== Glycine betaine transporter opuD (opuD), Staphylococcus aureus ==

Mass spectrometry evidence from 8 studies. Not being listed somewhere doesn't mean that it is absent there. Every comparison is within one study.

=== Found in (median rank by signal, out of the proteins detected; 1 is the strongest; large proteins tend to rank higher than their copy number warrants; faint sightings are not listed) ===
- cultured cells — no. 720 of 1400 (7 studies, 350 to 880)

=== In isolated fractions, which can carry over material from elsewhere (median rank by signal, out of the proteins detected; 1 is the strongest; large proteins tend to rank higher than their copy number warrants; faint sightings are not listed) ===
- cultured cells, cell surface — no. 96 of 560 (1 study)

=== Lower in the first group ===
- 500 µM 2,2-dipyridyl (6 h) vs untreated [Staphylococcus aureus USA300 LAC wild-type cells grown in TSB]: 1.6-fold (n=3)
- 16 h vs 3 h of growth [cells of Staphylococcus aureus USA300 LAC grown in TSB]: 1.8-fold (n=4)